E3 ubiquitin-protein ligase CBL-B (Cblb), Mus musculus

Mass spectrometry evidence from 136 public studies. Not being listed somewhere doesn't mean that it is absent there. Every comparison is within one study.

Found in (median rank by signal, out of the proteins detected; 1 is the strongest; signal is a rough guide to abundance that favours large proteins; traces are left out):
activated CD4+ T cells [rank 970 of 4600 (2 studies, 700 to 1200)]
lymph node T cells [rank 1300 of 7000 (1 study)]
anterior presomitic mesoderm [rank 1400 of 7500 (1 study)]
somites [rank 1500 of 7500 (1 study)]
activated splenocytes [rank 1300 of 5000 (1 study)]
Th17 cells [rank 1400 of 6000 (1 study)]
posterior presomitic mesoderm [rank 1600 of 7400 (1 study)]
cytotoxic T cells [rank 1700 of 6600 (5 studies, 1600 to 2100)]
CD8+ T cells [rank 1800 of 6600 (13 studies, middle half 1500 to 2600)]
T-cell blasts [rank 1600 of 4100 (1 study)]
Th2 cells [rank 2100 of 7200 (2 studies, 1200 to 3000)]
naive CD4+ T cells [rank 1700 of 4500 (1 study)]
glomeruli [rank 2900 of 9700 (1 study)]
neocortex [rank 2100 of 5100 (1 study)]
nucleus pulposus [rank 2000 of 4300 (1 study)]
CD4+ T cells [rank 2700 of 7100 (6 studies, 1600 to 4100)]
spinal cord macrophages [rank 2900 of 8400 (1 study)]
natural killer cells [rank 2200 of 4600 (2 studies, 2100 to 2200)]
T cells [rank 2700 of 6800 (2 studies, 2300 to 3000)]
blood myeloid cells [rank 2500 of 6000 (1 study)]
bone marrow-derived macrophages [rank 2600 of 6200 (7 studies, 1000 to 4200)]
ML-1 cells [rank 2900 of 7100 (1 study)]
spleen B cells [rank 2800 of 5900 (2 studies, 2600 to 3000)]
embryo head [rank 3200 of 7400 (1 study)]
N9 microglia [rank 3100 of 6300 (1 study)]
peritoneal mast cells [rank 2700 of 4700 (1 study)]
gonadal white adipocytes [rank 3500 of 7600 (1 study)]
head [rank 3100 of 5800 (1 study)]
cortical neurons (Mus musculus with West Nile virus) [rank 2900 of 4800 (1 study)]
MIN6 cells [rank 3800 of 8300 (1 study)]
bone marrow [rank 3600 of 7600 (2 studies, 2800 to 4500)]
pericytes [rank 3100 of 5000 (1 study)]
B cells [rank 3600 of 6800 (2 studies, 3300 to 3900)]
spleen [rank 4000 of 8200 (6 studies, 2400 to 5900)]
activated B cells [rank 3900 of 7800 (2 studies, 3600 to 4300)]
cortical neurons [rank 4200 of 8600 (1 study)]
IMG microglial cells [rank 4000 of 7700 (2 studies, 3500 to 4500)]
striatum [rank 3500 of 5800 (2 studies, 3000 to 4000)]
podocytes [rank 4000 of 7400 (1 study)]
muscle stem cells [rank 3900 of 6900 (1 study)]
midbrain [rank 3400 of 5100 (1 study)]
γδT17 cells [rank 3800 of 6100 (1 study)]
marginal zone B cells [rank 3400 of 4900 (1 study)]
splenic marginal zone B cells [rank 3400 of 4900 (1 study)]
embryonic stem cells [rank 3700 of 5600 (2 studies, 3300 to 4200)]
embryonic fibroblasts [rank 4700 of 8800 (3 studies, 2300 to 6000)]
embryo [rank 3800 of 5700 (1 study)]
testis [rank 5000 of 9500 (2 studies, 4400 to 5500)]
blood progenitor cells [rank 4600 of 8300 (1 study)]
glomerulus [rank 4000 of 6200 (2 studies, 3800 to 4300)]
kidney glomerulus [rank 4800 of 8800 (1 study)]
hippocampus [rank 4300 of 7000 (6 studies, 3700 to 5400)]
immortalized bone marrow-derived macrophages [rank 4100 of 6300 (1 study)]
neuroblastoma tumor [rank 4700 of 8200 (2 studies, 4000 to 5400)]
lung [rank 4800 of 8000 (4 studies, 3700 to 5900)]
BV-2 cells [rank 4500 of 7100 (2 studies, 3600 to 5400)]
spermatogonia [rank 4600 of 7300 (1 study)]
microglia [rank 4700 of 7400 (1 study)]
liver [rank 4900 of 8000 (4 studies, 440 to 6000)]
NIH-3T3 cells [rank 4500 of 6800 (1 study)]
C2C12 cells [rank 4700 of 7200 (1 study)]
thymus [rank 4900 of 7900 (2 studies, 4300 to 5600)]
fibroblasts [rank 5000 of 7900 (1 study)]
lung fibroblasts [rank 4800 of 7100 (1 study)]
subcutaneous adipose tissue [rank 5400 of 8700 (1 study)]
visceral adipose tissue [rank 5400 of 8700 (1 study)]
primary neurons [rank 5600 of 9200 (1 study)]
colon [rank 5100 of 7500 (1 study)]
Hepa 1-6 cells [rank 5200 of 7800 (1 study)]
brain [rank 5500 of 8100 (2 studies, 4600 to 6300)]
brown adipose tissue [rank 5500 of 7900 (1 study)]

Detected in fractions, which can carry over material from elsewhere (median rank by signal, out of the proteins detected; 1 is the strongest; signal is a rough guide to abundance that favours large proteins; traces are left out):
cytotoxic T cells, extracellular vesicles [rank 170 of 1500 (1 study)]
T-cell blasts, exosomes [rank 420 of 3100 (1 study)]
T-cell blasts, T-cell immunological synaptosomes [rank 530 of 3300 (1 study)]
bone marrow, cytoplasm [rank 1500 of 7300 (1 study)]

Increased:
TLR9 ligand added vs none, in wild-type B cells stimulated with anti-IgM and anti-CD40, in splenic CD23+ B cells from mice, purified and stimulated in vitro: 2.9-fold (n=4)
TLR9 ligand added vs none, in Rock1 knockout B cells stimulated with anti-IgM and anti-CD40, in splenic CD23+ B cells from mice, purified and stimulated in vitro: 3-fold (n=4)
24 h anti-CD3/CD28 activation vs resting, wild type, in naive CD4 T cells sorted from lymph nodes of mice: 5-fold (n=3)
CD3/CD28 stimulation for 48 h vs not stimulated, Foxk1 knockout, in CD8+ T cells from wild-type mice: 2.2-fold (n=4)
120 h vs 0 h, in mouse embryonic stem cell-derived gastruloids: quantified only in 120 h (n=3)
medium from Atg7 knockout adipocytes vs medium from wild type adipocytes, both on high-fat diet, in medium conditioned for 24 h by gonadal white adipose tissue adipocytes from high-fat-diet-fed mice: 1.8-fold (n=4)
interleukin-4 (24 h) vs untreated, in wild type cells, in immortalized adult-derived mouse microglial (IMG) cells: 2.3-fold (n=3)
interleukin-4 (24 h) vs untreated, in Kdm5b knockout cells, in immortalized adult-derived mouse microglial (IMG) cells: 2.1-fold (n=3)
Pam3CSK4 priming then transfected lipid IVa vs untreated, in immortalized bone-marrow-derived macrophages from mice: 1.7-fold (n=3)
32 °C vs 37 °C, both in 350 mOsm/l medium, in quiescent primary lung fibroblasts from mice, grown to confluence in culture: 1.4-fold (n=2)
Neisseria OMVs (50 µg/mL, 24 h) vs PBS, in mouse macrophages in culture: 1.6-fold (n=3)
tirapazamine-resistant subline (kept in 5 µM tirapazamine) vs parental line, in mouse MH22a hepatoma cells: 1.4-fold (n=3)
cerulein-induced acute pancreatitis vs sham, in pancreas of mice: 1.7-fold (n=6)
4 weeks vs 1 week of age, in spleen of C57BL/6J mice: 1.5-fold (n=10)

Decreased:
LPS + IL-4 stimulation vs naive, in primary B cells from mouse lymph nodes, activated in culture: 2.2-fold (n=3)
activated vs naive, in primary B cells from mouse lymph nodes: 3.5-fold (n=3)
LPS and IL-4 (24 h) vs naive, in CD19+ B cells sorted from lymph nodes of adult C57BL/6 mice: 1.6-fold (n=3)
anti-CD40 + IL-4 (40 h) vs naive, in B cells purified from lymph nodes of adult C57BL/6 mice: 2.8-fold (n=3)
anti-IgM (40 h) vs naive, in B cells purified from lymph nodes of adult C57BL/6 mice: 3.3-fold (n=3)
anti-IgM + anti-CD40 (40 h) vs naive, in B cells purified from lymph nodes of adult C57BL/6 mice: 2.4-fold (n=3)
anti-IgM + anti-CD40 + IL-4 (40 h) vs naive, in B cells purified from lymph nodes of adult C57BL/6 mice: 6.4-fold (n=3)
anti-IgM + IL-4 (40 h) vs naive, in B cells purified from lymph nodes of adult C57BL/6 mice: 4.1-fold (n=3)
wild-type C. rodentium-attached cells (6 dpi) vs uninfected, in EpCAM+ colonic epithelial cells sorted from distal colon of C57BL/6 mice: 1.8-fold (n=3)
CRM12 C. rodentium-attached cells (6 dpi) vs uninfected, in EpCAM+ colonic epithelial cells sorted from distal colon of C57BL/6 mice: 1.9-fold (n=3)
50 nM rapamycin (40 h) vs DMSO in control cells, in mouse EPP2 pancreatic cancer cells with doxycycline-induced Cas9: 1.5-fold (n=5)
Foxn1 overexpression vs GFP control, both in hypoxia, in cultured mouse keratinocytes co-cultured with dermal fibroblasts: 1.8-fold
early diplotene vs late pachytene spermatocytes, in sorted male germ cells from mouse testis: 2.4-fold (n=3)
cold (5 °C) vs thermoneutral (30 °C), 3 weeks, in subcutaneous white adipose tissue of male C57BL/6J mice: 1.6-fold (n=5)

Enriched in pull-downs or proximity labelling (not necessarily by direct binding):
Cblb-OST pull-down vs wild-type untagged control, unstimulated, in Strep-Tactin pull-downs from short-term expanded primary mouse CD4+ T cells: 1000-fold (n=4)
Cblb-OST pull-down vs wild-type untagged control, 30 s stimulation, in Strep-Tactin pull-downs from short-term expanded primary mouse CD4+ T cells: 1500-fold (n=4)
Cblb-OST pull-down vs wild-type untagged control, 120 s stimulation, in Strep-Tactin pull-downs from short-term expanded primary mouse CD4+ T cells: 1200-fold (n=4)
Cblb-OST pull-down vs wild-type untagged control, 300 s stimulation, in Strep-Tactin pull-downs from short-term expanded primary mouse CD4+ T cells: 2100-fold (n=4)
Cblb-OST pull-down vs wild-type untagged control, 600 s stimulation, in Strep-Tactin pull-downs from short-term expanded primary mouse CD4+ T cells: 1300-fold (n=3)
CD5-OST pull-down vs wild-type control pull-down, anti-CD3 and anti-CD4 stimulation for 300 s, in Strep-Tactin pull-downs from short-term expanded primary CD4+ T cells of mice: 19-fold (n=3)
CD5-OST pull-down vs wild-type control pull-down, pervanadate for 300 s, in Strep-Tactin pull-downs from short-term expanded primary CD4+ T cells of mice: 25-fold (n=3)
Tim-3-OST pull-down vs wild-type control pull-down, pervanadate for 300 s, in Strep-Tactin pull-downs from expanded primary CD4+ T cells of mice: quantified only in Tim-3 300 s (n=3)
CD3ζ-OST pull-down vs untagged control, both stimulated with N4 for 30 s, in Strep-Tactin pull-downs from short-term expanded OT-I CD8+ T cells of mice: 2.7-fold (n=3)
PSD95 turboID vs cytosolic turboID, in streptavidin pull-downs of biotinylated proteins from mouse cortical neurons: quantified only in PSD95 turboID (n=2)
PSD95 turboID vs no turboID, in streptavidin pull-downs of biotinylated proteins from mouse cortical neurons: quantified only in PSD95 turboID (n=2)
Myc-BirA*-TRIM9 deltaRING pull-down vs Myc-BirA* alone, in streptavidin pull-downs of biotinylated proteins from cultured mouse embryonic cortical neurons: 3.9-fold (n=2)
Myc-BirA*-TRIM67 deltaRING pull-down vs Myc-BirA* alone, in streptavidin pull-downs of biotinylated proteins from cultured mouse embryonic cortical neurons: 2.9-fold (n=2)
Homer1 intrabody-TurboID vs control TurboID, in biotinylated proteins captured from hippocampal CA1 pyramidal neurons of mice: 3.8-fold (n=4)
BIN1 isoform 1-TurboID vs cytosolic TurboID proximity labeling, in streptavidin pull-downs of TurboID-biotinylated proteins from hippocampus-cortex of adult C57BL/6J mice expressing TurboID in neurons after 5 days of biotin in drinking water: 2.4-fold (n=9)

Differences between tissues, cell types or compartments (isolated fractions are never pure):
nucleus vs whole cell input, in mouse neural stem cells: 1.7-fold lower (n=4)
sorted mast cells vs total peritoneal exudate cells, in Mus musculus: 2.3-fold higher (n=6)
TIS vs parental cell lysate, in Mus musculus T-cell blasts: 8.6-fold higher (n=3)
exosomes vs parental cell lysate, in Mus musculus T-cell blasts: 19-fold higher (n=3)
TIS vs parental cell lysate, in Mus musculus T-cell blasts: 3.9-fold higher (n=3)
exosomes vs parental cell lysate, in Mus musculus T-cell blasts: 8.8-fold higher (n=3)
thymus vs spleen, in Mus musculus: quantified only in spleen (n=3)

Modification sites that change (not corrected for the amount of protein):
S476 phosphorylation (Q3TTA7): JAK2 V617F vs wild-type JAK2, both untreated, in mouse Ba/F3 pro-B cells expressing JAK2: 2.3-fold lower (n=4)
S476 phosphorylation (Q3TTA7): EPO vs untreated, wild-type JAK2, in mouse Ba/F3 pro-B cells expressing JAK2: 2.1-fold lower (n=4)
S476 phosphorylation (Q3TTA7): ruxolitinib and EPO vs EPO alone, wild-type JAK2, in mouse Ba/F3 pro-B cells expressing JAK2: 1.5-fold higher (n=4)
S480 phosphorylation (Q3TTA7): insulin (100 nM, 10 min) vs no insulin, in dexamethasone-treated cells, in mouse 3T3-L1 adipocytes differentiated in culture: 10-fold lower (n=4)
S480 phosphorylation (Q3TTA7): JAK2 V617F vs wild-type JAK2, both untreated, in mouse Ba/F3 pro-B cells expressing JAK2: 2.7-fold lower (n=4)
S480 phosphorylation (Q3TTA7): EPO vs untreated, wild-type JAK2, in mouse Ba/F3 pro-B cells expressing JAK2: 2.5-fold lower (n=4)
S480 phosphorylation (Q3TTA7): ruxolitinib and EPO vs EPO alone, wild-type JAK2, in mouse Ba/F3 pro-B cells expressing JAK2: 1.5-fold higher (n=4)
S480 phosphorylation (Q3TTA7): quizartinib (24 h) vs untreated, in mouse Ba/F3 cells expressing FLT3-ITD with the insertion in the juxtamembrane domain: 1.8-fold higher (n=4)
S480 phosphorylation (Q3TTA7): 32 °C vs 37 °C, both in 350 mOsm/l medium, in quiescent primary lung fibroblasts from mice, grown to confluence in culture: 1.4-fold higher (n=2)
S483 phosphorylation (Q3TTA7): insulin (100 nM, 10 min) vs no insulin, in MPQ-treated cells, in mouse 3T3-L1 adipocytes differentiated in culture: 2.1-fold higher (n=4)
S483 phosphorylation (Q3TTA7): chronic insulin vs untreated, both insulin-stimulated, in mouse 3T3-L1 adipocytes differentiated in culture: 4.3-fold lower (n=4)
S484 phosphorylation (Q3TTA7): ruxolitinib and EPO vs EPO alone, wild-type JAK2, in mouse Ba/F3 pro-B cells expressing JAK2: 1.5-fold higher (n=4)
S521 phosphorylation (Q3TTA7): TNF vs untreated, both unstimulated, in mouse 3T3-L1 adipocytes differentiated in culture: 1.8-fold lower (n=4)
S521 phosphorylation (Q3TTA7): JAK2 V617F vs wild-type JAK2, both untreated, in mouse Ba/F3 pro-B cells expressing JAK2: 4.5-fold lower (n=4)
S521 phosphorylation (Q3TTA7): EPO vs untreated, wild-type JAK2, in mouse Ba/F3 pro-B cells expressing JAK2: 3-fold lower (n=4)
S521 phosphorylation (Q3TTA7): ruxolitinib and EPO vs EPO alone, wild-type JAK2, in mouse Ba/F3 pro-B cells expressing JAK2: 2.6-fold higher (n=4)
S521 phosphorylation (Q13191): 4OHT induction of cRAF-ErT2 (2 h) vs non-induced, both with DMSO, in Erk1-knockout, Erk2-null mouse embryonic stem cells expressing analogue-sensitive Erk2 Q103A and inducible cRAF-ErT2: 1.3-fold higher (n=3)
S525 phosphorylation (Q3TTA7): TNF vs untreated, both unstimulated, in mouse 3T3-L1 adipocytes differentiated in culture: 1.8-fold lower (n=4)
S525 phosphorylation (Q3TTA7): EPO vs untreated, wild-type JAK2, in mouse Ba/F3 pro-B cells expressing JAK2: 2.3-fold lower (n=4)
S525 phosphorylation (Q3TTA7): ruxolitinib and EPO vs EPO alone, wild-type JAK2, in mouse Ba/F3 pro-B cells expressing JAK2: 2-fold higher (n=4)
S525 phosphorylation (Q3TTA7): quizartinib (24 h) vs untreated, in mouse Ba/F3 cells expressing FLT3-ITD with the insertion in the juxtamembrane domain: 1.9-fold higher (n=4)
S529 phosphorylation (Q3TTA7): JAK2 V617F vs wild-type JAK2, both untreated, in mouse Ba/F3 pro-B cells expressing JAK2: 6.1-fold lower (n=4)
S529 phosphorylation (Q3TTA7): EPO vs untreated, wild-type JAK2, in mouse Ba/F3 pro-B cells expressing JAK2: 2.3-fold lower (n=4)
S529 phosphorylation (Q3TTA7): ruxolitinib and EPO vs EPO alone, wild-type JAK2, in mouse Ba/F3 pro-B cells expressing JAK2: 2.1-fold higher (n=4)
S529 phosphorylation (Q3TTA7): quizartinib (24 h) vs untreated, in mouse Ba/F3 cells expressing FLT3-ITD with the insertion in the juxtamembrane domain: 2-fold higher (n=4)
S886 phosphorylation (Q3TTA7): ruxolitinib and EPO vs EPO alone, wild-type JAK2, in mouse Ba/F3 pro-B cells expressing JAK2: 1.9-fold higher (n=4)
S895 phosphorylation (Q3TTA7): TNF vs untreated, both insulin-stimulated, in mouse 3T3-L1 adipocytes differentiated in culture: 2-fold lower (n=4)
S977 phosphorylation (Q3TTA7): insulin (100 nM, 10 min) vs no insulin, in control cells, in mouse 3T3-L1 adipocytes differentiated in culture: 9.8-fold higher (n=6)
S977 phosphorylation (Q3TTA7): insulin (100 nM, 10 min) vs no insulin, in dexamethasone-treated cells, in mouse 3T3-L1 adipocytes differentiated in culture: quantified only in dex insulin (n=4)
S977 phosphorylation (Q3TTA7): insulin (100 nM, 10 min) vs no insulin, in MPQ-treated cells, in mouse 3T3-L1 adipocytes differentiated in culture: quantified only in MPQ insulin (n=4)
T479 phosphorylation (Q3TTA7): EPO vs untreated, wild-type JAK2, in mouse Ba/F3 pro-B cells expressing JAK2: 2.3-fold lower (n=4)
T527 phosphorylation (Q3TTA7): JAK2 V617F vs wild-type JAK2, both untreated, in mouse Ba/F3 pro-B cells expressing JAK2: quantified only in V617F untreated (n=4)
Y889 phosphorylation (Q3TTA7): N4 peptide-MHC-I tetramer (30 s) vs unstimulated, in short-term expanded OT-I CD8+ T cells from mouse lymph nodes and spleens, cultured with anti-CD3/anti-CD28 and IL-2: 9.9-fold higher (n=3)
Y889 phosphorylation (Q3TTA7): N4 peptide-MHC-I tetramer (300 s) vs unstimulated, in short-term expanded OT-I CD8+ T cells from mouse lymph nodes and spleens, cultured with anti-CD3/anti-CD28 and IL-2: 5.6-fold higher (n=3)
Y889 phosphorylation (Q3TTA7): N4 peptide-MHC-I tetramer (600 s) vs unstimulated, in short-term expanded OT-I CD8+ T cells from mouse lymph nodes and spleens, cultured with anti-CD3/anti-CD28 and IL-2: 6.8-fold higher (n=3)